== Psmd12 26S proteasome non-ATPase regulatory subunit 12, Cricetulus griseus ==

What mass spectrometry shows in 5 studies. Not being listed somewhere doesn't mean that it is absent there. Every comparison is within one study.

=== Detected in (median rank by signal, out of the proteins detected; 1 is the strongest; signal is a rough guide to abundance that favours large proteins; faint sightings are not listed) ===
CHO-K1 cells  rank 360 of 3000 (5 studies, 270 to 500)
CHO-K1GS cells  rank 760 of 4700 (1 study)

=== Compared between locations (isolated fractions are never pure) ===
small extracellular vesicles vs microvesicles, late death phase [Cricetulus griseus CHO-K1 cells]: quantified only in MV late death (n=2)